== Danio rerio ddx1 (ATP-dependent RNA helicase) ==

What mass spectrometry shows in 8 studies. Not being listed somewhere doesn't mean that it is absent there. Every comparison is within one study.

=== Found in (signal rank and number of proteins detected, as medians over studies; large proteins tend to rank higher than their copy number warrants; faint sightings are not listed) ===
  embryo  rank 590 of 2700 (2 studies, 350 to 830)
  ventricle  rank 1400 of 5000 (1 study)
  larval trunk  rank 1600 of 5700 (1 study)
  atrium  rank 1600 of 5300 (1 study)
  liver  rank 1600 of 5200 (1 study)
  PAC2 cells  rank 2100 of 6400 (1 study)
  eye  rank 1700 of 2700 (1 study)
  sperm  rank 2300 of 4700 (1 study)

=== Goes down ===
  bbs1 knockout vs wild type, in whole eyes of adult zebrafish: 4.8-fold (n=4)